Title: Canis lupus FKBP5, Peptidylprolyl isomerase [E2RLB3]

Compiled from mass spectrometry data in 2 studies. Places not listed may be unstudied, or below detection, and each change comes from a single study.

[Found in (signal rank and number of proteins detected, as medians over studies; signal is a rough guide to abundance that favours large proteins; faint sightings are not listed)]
• SI-6 cells (Canis lupus familiaris with Influenza A virus) | rank 540 of 1300 (1 study)
• MDCK cells (Canis lupus familiaris with Influenza A virus) | rank 580 of 1300 (1 study)
• endothelial colony-forming cells | rank 2400 of 7200 (1 study)